## Protein composition of mouse hippocampus from Aldh5a1 knockout and wild-type mice [1-237 of 6639]

The hippocampi of adult mice lacking succinic semialdehyde dehydrogenase (Aldh5a1) and of wild-type mice were dissected and analysed as whole tissue by label-free data-independent proteomics. SSADH completes the degradation of the inhibitory transmitter GABA, and its loss causes GABA and gamma-hydroxybutyrate to build up. Samples from both genotypes are combined here.

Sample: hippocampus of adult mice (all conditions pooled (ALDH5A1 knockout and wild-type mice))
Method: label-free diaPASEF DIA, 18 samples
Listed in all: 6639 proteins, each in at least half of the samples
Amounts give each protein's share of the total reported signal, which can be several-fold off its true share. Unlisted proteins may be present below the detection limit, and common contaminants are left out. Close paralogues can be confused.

| rank | symbol | protein name | amount (%) | detected in |
| --- | --- | --- | --- | --- |
| 1 | H2ac4/H2ac6/H2ac7/… | Histone H2A type 1-B | 1.2 | 18/18 |
| 2 | Atp1a2 | Sodium/potassium-transporting ATPase subunit alpha-2 | 1.2 | 18/18 |
| 3 | Calm1/Calm2/Calm3 | Calmodulin-1 | 1 | 18/18 |
| 4 | Hspa8 | Heat shock cognate 71 kDa protein | 0.93 | 18/18 |
| 5 | Atp5f1b | ATP synthase F(1) complex catalytic subunit beta, mitochondrial | 0.86 | 18/18 |
| 6 | Aldoa | Fructose-bisphosphate aldolase A | 0.75 | 18/18 |
| 7 | Eef1a1 | Elongation factor 1-alpha 1 | 0.69 | 18/18 |
| 8 | Basp1 | Brain acid soluble protein 1 | 0.65 | 18/18 |
| 9 | Dpysl2 | Dihydropyrimidinase-related protein 2 | 0.65 | 18/18 |
| 10 | Atp5f1a | ATP synthase F(1) complex subunit alpha, mitochondrial | 0.57 | 18/18 |
| 11 | Tubb4b | Tubulin beta-4B chain | 0.56 | 18/18 |
| 12 | Tubb2a | Tubulin beta-2A chain | 0.53 | 18/18 |
| 13 | Atp1a3 | Sodium/potassium-transporting ATPase subunit alpha-3 | 0.51 | 18/18 |
| 14 | Thy1 | Thy-1 membrane glycoprotein | 0.5 | 18/18 |
| 15 | Hpca | Neuron-specific calcium-binding protein hippocalcin | 0.5 | 18/18 |
| 16 | Hspa1b | Heat shock 70 kDa protein 1B | 0.5 | 18/18 |
| 17 | Ywhae | 14-3-3 protein epsilon | 0.49 | 18/18 |
| 18 | Mapt | Microtubule-associated protein | 0.44 | 18/18 |
| 19 | Actb | Actin, cytoplasmic 1 | 0.44 | 18/18 |
| 20 | Atp1b1 | Sodium/potassium-transporting ATPase subunit beta-1 | 0.43 | 18/18 |
| 21 | Tubb2b | Tubulin beta-2B chain | 0.41 | 18/18 |
| 22 | Gpm6a | Neuronal membrane glycoprotein M6-a | 0.41 | 18/18 |
| 23 | Dpysl3 | Dihydropyrimidinase-like 3 | 0.4 | 18/18 |
| 24 | Ywhag | 14-3-3 protein gamma | 0.4 | 18/18 |
| 25 | Mif | Macrophage migration inhibitory factor | 0.4 | 18/18 |
| 26 | Crmp1 | Dihydropyrimidinase-related protein 1 | 0.39 | 18/18 |
| 27 | Slc25a4 | ADP/ATP translocase 1 | 0.36 | 18/18 |
| 28 | Ywhaz | 14-3-3 protein zeta/delta | 0.36 | 18/18 |
| 29 | Mbp | Myelin basic protein | 0.35 | 18/18 |
| 30 | Sptan1 | Spectrin alpha chain, non-erythrocytic 1 | 0.35 | 18/18 |
| 31 | Tubb5 | Tubulin beta-5 chain | 0.34 | 18/18 |
| 32 | Ckb | Creatine kinase B-type | 0.32 | 18/18 |
| 33 | Ldha | L-lactate dehydrogenase A chain | 0.31 | 18/18 |
| 34 | Aco2 | Aconitate hydratase, mitochondrial | 0.3 | 18/18 |
| 35 | Slc25a5 | ADP/ATP translocase 2 | 0.29 | 18/18 |
| 36 | Sncb | Beta-synuclein | 0.29 | 18/18 |
| 37 | Atp5pd | ATP synthase peripheral stalk subunit d, mitochondrial | 0.28 | 18/18 |
| 38 | Gnb1 | Guanine nucleotide-binding protein G(I)/G(S)/G(T) subunit beta-1 | 0.27 | 18/18 |
| 39 | Got1 | Aspartate aminotransferase, cytoplasmic | 0.27 | 18/18 |
| 40 | Marcks | Myristoylated alanine-rich C-kinase substrate | 0.27 | 18/18 |
| 41 | Slc1a2 | Excitatory amino acid transporter 2 | 0.26 | 18/18 |
| 42 | Atp5f1c | ATP synthase F(1) complex subunit gamma, mitochondrial | 0.25 | 18/18 |
| 43 | H2bc7/H2bc12 | Histone H2B type 1-F/J/L | 0.25 | 18/18 |
| 44 | Sod1 | Superoxide dismutase [Cu-Zn] | 0.25 | 18/18 |
| 45 | Tubb3 | Tubulin beta-3 chain | 0.24 | 18/18 |
| 46 | Hsp90ab1 | Heat shock protein HSP 90-beta | 0.24 | 18/18 |
| 47 | Tpi1 | Triosephosphate isomerase | 0.24 | 18/18 |
| 48 | Ywhaq | 14-3-3 protein theta | 0.24 | 18/18 |
| 49 | Gnao1 | Guanine nucleotide-binding protein G(o) subunit alpha | 0.24 | 18/18 |
| 50 | Atp1a1 | Sodium/potassium-transporting ATPase subunit alpha-1 | 0.23 | 18/18 |
| 51 | Ywhah | 14-3-3 protein eta | 0.23 | 18/18 |
| 52 | Ncam1 | Neural cell adhesion molecule 1 | 0.23 | 18/18 |
| 53 | Cltc | Clathrin heavy chain 1 | 0.23 | 18/18 |
| 54 | Fkbp1a | Peptidyl-prolyl cis-trans isomerase FKBP1A | 0.23 | 18/18 |
| 55 | Ppp3ca | Protein phosphatase 3 catalytic subunit alpha | 0.22 | 18/18 |
| 56 | Camk2a | Calcium/calmodulin-dependent protein kinase type II subunit alpha | 0.22 | 18/18 |
| 57 | Pgk1 | Phosphoglycerate kinase 1 | 0.22 | 18/18 |
| 58 | Stxbp1 | Syntaxin-binding protein 1 | 0.22 | 18/18 |
| 59 | Cox5a | Cytochrome c oxidase subunit 5A, mitochondrial | 0.22 | 18/18 |
| 60 | Cs | Citrate synthase, mitochondrial | 0.22 | 18/18 |
| 61 | Gapdh | Glyceraldehyde-3-phosphate dehydrogenase | 0.21 | 18/18 |
| 62 | Snca | Alpha-synuclein | 0.21 | 18/18 |
| 63 | Tuba1b | Tubulin alpha-1B chain | 0.21 | 18/18 |
| 64 | Uchl1 | Ubiquitin carboxyl-terminal hydrolase isozyme L1 | 0.21 | 18/18 |
| 65 | Mdh1 | Malate dehydrogenase, cytoplasmic | 0.2 | 18/18 |
| 66 | Atp5mf | ATP synthase F(0) complex subunit f, mitochondrial | 0.2 | 18/18 |
| 67 | Gfap | Glial fibrillary acidic protein | 0.2 | 18/18 |
| 68 | Nme1 | Nucleoside diphosphate kinase A | 0.2 | 18/18 |
| 69 | Ywhab | 14-3-3 protein beta/alpha | 0.2 | 18/18 |
| 70 | Cnp | 2',3'-cyclic-nucleotide 3'-phosphodiesterase | 0.19 | 18/18 |
| 71 | Prdx2 | Peroxiredoxin-2 | 0.19 | 18/18 |
| 72 | Fabp5 | Fatty acid-binding protein 5 | 0.19 | 18/18 |
| 73 | Cox5b | Cytochrome c oxidase subunit 5B, mitochondrial | 0.19 | 18/18 |
| 74 | Atp2b1 | Plasma membrane calcium-transporting ATPase 1 | 0.19 | 18/18 |
| 75 | Vdac1 | Non-selective voltage-gated ion channel VDAC1 | 0.18 | 18/18 |
| 76 | Pgam1 | Phosphoglycerate mutase 1 | 0.18 | 18/18 |
| 77 | Prdx5 | Peroxiredoxin-5, mitochondrial | 0.18 | 18/18 |
| 78 | Txn | Thioredoxin | 0.18 | 18/18 |
| 79 | Cntn1 | Contactin-1 | 0.18 | 18/18 |
| 80 | Syn1 | Synapsin-1 | 0.18 | 18/18 |
| 81 | Arhgap22 | Rho GTPase-activating protein 22 | 0.17 | 18/18 |
| 82 | Hnrnpk | Heterogeneous nuclear ribonucleoprotein K | 0.17 | 18/18 |
| 83 | Camk2b | calcium/calmodulin-dependent protein kinase | 0.17 | 18/18 |
| 84 | Dbn1 | Drebrin | 0.17 | 18/18 |
| 85 | Slc25a22 | Mitochondrial glutamate carrier 1 | 0.17 | 18/18 |
| 86 | Atp6v1a | V-type proton ATPase catalytic subunit A | 0.16 | 18/18 |
| 87 | Prkcg | Protein kinase C gamma type | 0.16 | 18/18 |
| 88 | Cox4i1 | Cytochrome c oxidase subunit 4 isoform 1, mitochondrial | 0.16 | 18/18 |
| 89 | Sh3gl2 | Endophilin-A1 | 0.16 | 18/18 |
| 90 | Hspd1 | 60 kDa heat shock protein, mitochondrial | 0.16 | 18/18 |
| 91 | Aldoc | Fructose-bisphosphate aldolase C | 0.16 | 18/18 |
| 92 | Cfl1 | Cofilin-1 | 0.16 | 18/18 |
| 93 | Uqcrc1 | Cytochrome b-c1 complex subunit 1, mitochondrial | 0.16 | 18/18 |
| 94 | H1-4 | Histone H1.4 | 0.15 | 18/18 |
| 95 | H1-3 | Histone H1.3 | 0.15 | 18/18 |
| 96 | Hk1 | Hexokinase-1 | 0.15 | 18/18 |
| 97 | Dnm1 | Dynamin-1 | 0.15 | 18/18 |
| 98 | Dbi | Acyl-CoA-binding protein | 0.15 | 18/18 |
| 99 | Eno2 | Gamma-enolase | 0.15 | 18/18 |
| 100 | Map1a | Microtubule-associated protein 1A | 0.15 | 18/18 |
| 101 | Got2 | Aspartate aminotransferase, mitochondrial | 0.15 | 18/18 |
| 102 | Gpi | Glucose-6-phosphate isomerase | 0.15 | 18/18 |
| 103 | Csl | Citrate synthase | 0.15 | 18/18 |
| 104 | Nefm | Neurofilament medium polypeptide | 0.14 | 18/18 |
| 105 | Hpcal4 | Hippocalcin-like protein 4 | 0.14 | 18/18 |
| 106 | Fscn1 | Fascin | 0.14 | 18/18 |
| 107 | Amph | Amphiphysin | 0.14 | 18/18 |
| 108 | Hspa5 | Endoplasmic reticulum chaperone BiP | 0.14 | 18/18 |
| 109 | Vcp | Transitional endoplasmic reticulum ATPase | 0.14 | 18/18 |
| 110 | Slc25a12 | Electrogenic aspartate/glutamate antiporter SLC25A12, mitochondrial | 0.14 | 18/18 |
| 111 | Ube2n | Ubiquitin-conjugating enzyme E2 N | 0.14 | 18/18 |
| 112 | Hspe1 | 10 kDa heat shock protein, mitochondrial | 0.13 | 18/18 |
| 113 | Pkm | Pyruvate kinase PKM | 0.13 | 18/18 |
| 114 | Hspa1l | Heat shock 70 kDa protein 1-like | 0.13 | 9/18 |
| 115 | Wdr1 | WD repeat-containing protein 1 | 0.13 | 18/18 |
| 116 | Ldhb | L-lactate dehydrogenase B chain | 0.13 | 18/18 |
| 117 | Rps27a | Ubiquitin-ribosomal protein eS31 fusion protein | 0.13 | 18/18 |
| 118 | Pfn2 | Profilin-2 | 0.13 | 18/18 |
| 119 | Map2 | Microtubule-associated protein 2 | 0.13 | 18/18 |
| 120 | Hnrnpa2b1 | Heterogeneous nuclear ribonucleoproteins A2/B1 | 0.13 | 18/18 |
| 121 | Atp6v1b1 | V-type proton ATPase subunit B, kidney isoform | 0.13 | 18/18 |
| 122 | Crym | Ketimine reductase mu-crystallin | 0.13 | 18/18 |
| 123 | Ndufa4 | Cytochrome c oxidase subunit NDUFA4 | 0.13 | 18/18 |
| 124 | Ppp2r1a | Serine/threonine-protein phosphatase 2A 65 kDa regulatory subunit A alpha isoform | 0.13 | 18/18 |
| 125 | Atp6v0d1 | V-type proton ATPase subunit d 1 | 0.13 | 18/18 |
| 126 | Septin7 | Septin-7 | 0.13 | 18/18 |
| 127 | Ddah1 | N(G),N(G)-dimethylarginine dimethylaminohydrolase 1 | 0.13 | 18/18 |
| 128 | Uba1 | Ubiquitin-like modifier-activating enzyme 1 | 0.12 | 18/18 |
| 129 | Ppp2cb | Serine/threonine-protein phosphatase 2A catalytic subunit beta isoform | 0.12 | 18/18 |
| 130 | Mdh2 | Malate dehydrogenase, mitochondrial | 0.12 | 18/18 |
| 131 | Cend1 | Cell cycle exit and neuronal differentiation protein 1 | 0.12 | 18/18 |
| 132 | Atp6v1b2 | V-type proton ATPase subunit B, brain isoform | 0.12 | 18/18 |
| 133 | Syp | Synaptophysin | 0.12 | 18/18 |
| 134 | Sptbn1 | Spectrin beta chain, non-erythrocytic 1 | 0.12 | 18/18 |
| 135 | Syt1 | Synaptotagmin-1 | 0.12 | 18/18 |
| 136 | Syngr3 | Synaptogyrin-3 | 0.12 | 18/18 |
| 137 | Atp5mk | ATP synthase F(0) complex subunit k, mitochondrial | 0.12 | 18/18 |
| 138 | H4c1 | Histone H4 | 0.12 | 18/18 |
| 139 | Ndrg2 | Protein NDRG2 | 0.12 | 18/18 |
| 140 | Cox7c | Cytochrome c oxidase subunit 7C, mitochondrial | 0.12 | 18/18 |
| 141 | Hsp90aa1 | Heat shock protein HSP 90-alpha | 0.12 | 18/18 |
| 142 | Cplx2 | Complexin-2 | 0.12 | 18/18 |
| 143 | Cox7a2 | Cytochrome c oxidase subunit 7A2, mitochondrial | 0.12 | 18/18 |
| 144 | Tubb1 | Tubulin beta-1 chain | 0.12 | 18/18 |
| 145 | Map1lc3b | Microtubule-associated protein 1 light chain 3 beta | 0.12 | 18/18 |
| 146 | Gnai2 | Guanine nucleotide-binding protein G(i) subunit alpha-2 | 0.12 | 18/18 |
| 147 | Gnb2 | Guanine nucleotide-binding protein G(I)/G(S)/G(T) subunit beta-2 | 0.12 | 18/18 |
| 148 | Bin1 | Myc box-dependent-interacting protein 1 | 0.11 | 18/18 |
| 149 | Alb | Albumin | 0.11 | 18/18 |
| 150 | Tpm3 | Tropomyosin 3, gamma | 0.11 | 18/18 |
| 151 | Eef2 | Elongation factor 2 | 0.11 | 18/18 |
| 152 | Sv2a | Synaptic vesicle glycoprotein 2A | 0.11 | 18/18 |
| 153 | Idh3a | Isocitrate dehydrogenase [NAD] subunit alpha, mitochondrial | 0.11 | 18/18 |
| 154 | Nsf | Vesicle-fusing ATPase | 0.11 | 18/18 |
| 155 | Gdi2 | Rab GDP dissociation inhibitor beta | 0.11 | 18/18 |
| 156 | Map1b | Microtubule-associated protein 1B | 0.11 | 18/18 |
| 157 | Marcksl1 | MARCKS-related protein | 0.11 | 18/18 |
| 158 | Vim | Vimentin | 0.11 | 18/18 |
| 159 | Atp2a2 | Sarcoplasmic/endoplasmic reticulum calcium ATPase 2 | 0.11 | 18/18 |
| 160 | Eno1 | Alpha-enolase | 0.11 | 18/18 |
| 161 | Glud1 | Glutamate dehydrogenase 1, mitochondrial | 0.11 | 18/18 |
| 162 | Pcp4 | Calmodulin regulator protein PCP4 | 0.11 | 18/18 |
| 163 | Ina | Alpha-internexin | 0.11 | 18/18 |
| 164 | Tubb4a | Tubulin beta-4A chain | 0.11 | 18/18 |
| 165 | Dpysl5 | Dihydropyrimidinase-related protein 5 | 0.11 | 18/18 |
| 166 | Syngr1 | Synaptogyrin-1 | 0.11 | 18/18 |
| 167 | Phb1 | Prohibitin 1 | 0.11 | 18/18 |
| 168 | Slc1a6 | Excitatory amino acid transporter 4 | 0.11 | 16/18 |
| 169 | Rab11b | Ras-related protein Rab-11B | 0.1 | 18/18 |
| 170 | Rtn3 | Reticulon-3 | 0.1 | 18/18 |
| 171 | Pebp1 | Phosphatidylethanolamine-binding protein 1 | 0.1 | 18/18 |
| 172 | Mt3 | Metallothionein-3 | 0.1 | 18/18 |
| 173 | Ptprz1 | Receptor-type tyrosine-protein phosphatase zeta | 0.1 | 18/18 |
| 174 | Dld | Dihydrolipoyl dehydrogenase, mitochondrial | 0.1 | 18/18 |
| 175 | Hspa9 | Stress-70 protein, mitochondrial | 0.099 | 18/18 |
| 176 | Ncdn | Neurochondrin | 0.099 | 18/18 |
| 177 | Gdi1 | Rab GDP dissociation inhibitor alpha | 0.099 | 18/18 |
| 178 | Clta | Clathrin light chain | 0.098 | 18/18 |
| 179 | Cycs | Cytochrome c, somatic | 0.098 | 18/18 |
| 180 | Abat | 4-aminobutyrate aminotransferase, mitochondrial | 0.097 | 18/18 |
| 181 | Vdac3 | Non-selective voltage-gated ion channel VDAC3 | 0.097 | 18/18 |
| 182 | Dync1h1 | Cytoplasmic dynein 1 heavy chain 1 | 0.096 | 18/18 |
| 183 | Rac3 | Ras-related C3 botulinum toxin substrate 3 | 0.095 | 18/18 |
| 184 | Rps12 | Small ribosomal subunit protein eS12 | 0.095 | 18/18 |
| 185 | Plp1 | Myelin proteolipid protein | 0.094 | 18/18 |
| 186 | Sdhb | Succinate dehydrogenase [ubiquinone] iron-sulfur subunit, mitochondrial | 0.094 | 18/18 |
| 187 | Mtatp8 | ATP synthase F(0) complex subunit 8 | 0.094 | 18/18 |
| 188 | Eef1a2 | Elongation factor 1-alpha 2 | 0.094 | 18/18 |
| 189 | Fabp7 | Fatty acid-binding protein, brain | 0.093 | 18/18 |
| 190 | Tuba4a | Tubulin alpha-4A chain | 0.093 | 17/18 |
| 191 | Capzb | F-actin-capping protein subunit beta | 0.092 | 18/18 |
| 192 | Calr | Calreticulin | 0.092 | 18/18 |
| 193 | Hk2 | Hexokinase-2 | 0.092 | 16/18 |
| 194 | Nefl | Neurofilament light polypeptide | 0.092 | 18/18 |
| 195 | Atp5f1d | ATP synthase F(1) complex subunit delta, mitochondrial | 0.092 | 18/18 |
| 196 | Uqcrc2 | Cytochrome b-c1 complex subunit 2, mitochondrial | 0.091 | 18/18 |
| 197 | Eif4a2 | Eukaryotic initiation factor 4A-II | 0.091 | 18/18 |
| 198 | Pcbp2 | Poly(rC)-binding protein 2 | 0.091 | 18/18 |
| 199 | Apoe | Apolipoprotein E | 0.091 | 18/18 |
| 200 | Scrn1 | Secernin-1 | 0.091 | 18/18 |
| 201 | Actr3 | Actin-related protein 3 | 0.09 | 18/18 |
| 202 | Hspa2 | Heat shock-related 70 kDa protein 2 | 0.09 | 18/18 |
| 203 | Rtn4 | Reticulon-4 | 0.09 | 18/18 |
| 204 | Suclg1 | Succinate--CoA ligase [ADP/GDP-forming] subunit alpha, mitochondrial | 0.089 | 18/18 |
| 205 | Rpsa | Small ribosomal subunit protein uS2 | 0.089 | 18/18 |
| 206 | Rps20 | Small ribosomal subunit protein uS10 | 0.088 | 18/18 |
| 207 | Hnrnpf | Heterogeneous nuclear ribonucleoprotein F | 0.088 | 18/18 |
| 208 | Hnrnpu | Heterogeneous nuclear ribonucleoprotein U | 0.087 | 18/18 |
| 209 | Hsp90b1 | Endoplasmin | 0.087 | 18/18 |
| 210 | Myl6 | Myosin light polypeptide 6 | 0.086 | 18/18 |
| 211 | Ppp1cb | Serine/threonine-protein phosphatase PP1-beta catalytic subunit | 0.086 | 18/18 |
| 212 | Arf3/Arf1 | ADP-ribosylation factor 3 | 0.085 | 18/18 |
| 213 | Rac1 | Ras-related C3 botulinum toxin substrate 1 | 0.085 | 18/18 |
| 214 | Rps14 | Small ribosomal subunit protein uS11 | 0.085 | 18/18 |
| 215 | Prdx6 | Peroxiredoxin-6 | 0.085 | 18/18 |
| 216 | Pdia3 | Protein disulfide-isomerase A3 | 0.085 | 18/18 |
| 217 | V9GX06 |  | 0.084 | 18/18 |
| 218 | Dpysl4 | Dihydropyrimidinase-related protein 4 | 0.083 | 18/18 |
| 219 | Rplp2 | Large ribosomal subunit protein P2 | 0.083 | 18/18 |
| 220 | Slc25a3 | Solute carrier family 25 member 3 | 0.082 | 18/18 |
| 221 | Mapk1 | Mitogen-activated protein kinase 1 | 0.081 | 18/18 |
| 222 | Dclk1 | Serine/threonine-protein kinase DCLK1 | 0.081 | 18/18 |
| 223 | Dstn | Destrin | 0.08 | 18/18 |
| 224 | Gap43 | Neuromodulin | 0.079 | 18/18 |
| 225 | Cox6a1 | Cytochrome c oxidase subunit 6A1, mitochondrial | 0.078 | 18/18 |
| 226 | Ckm | Creatine kinase M-type | 0.078 | 18/18 |
| 227 | Scamp5 | Secretory carrier-associated membrane protein 5 | 0.078 | 18/18 |
| 228 | Hnrnpa1 | Heterogeneous nuclear ribonucleoprotein A1 | 0.077 | 18/18 |
| 229 | Cdc42 | Cell division control protein 42 homolog | 0.077 | 18/18 |
| 230 | Pklr | Pyruvate kinase | 0.077 | 18/18 |
| 231 | Vdac2 | Non-selective voltage-gated ion channel VDAC2 | 0.076 | 18/18 |
| 232 | Tuba8 | Tubulin alpha-8 chain | 0.076 | 17/18 |
| 233 | Prdx3 | Thioredoxin-dependent peroxide reductase, mitochondrial | 0.076 | 18/18 |
| 234 | Bsg | Basigin | 0.075 | 18/18 |
| 235 | Ap2a1 | AP-2 complex subunit alpha-1 | 0.075 | 18/18 |
| 236 | Rpl14 | Large ribosomal subunit protein eL14 | 0.075 | 18/18 |
| 237 | Ndufs3 | NADH dehydrogenase [ubiquinone] iron-sulfur protein 3, mitochondrial | 0.074 | 18/18 |

The calcium sensor hippocalcin (Hpca), which is typical of hippocampal pyramidal neurons, ranks among the most abundant proteins. Myelin basic protein and the astrocytic transporters Slc1a2 and Slc6a11 are also detected. Globins are prominent because the tissue was not cleared of blood.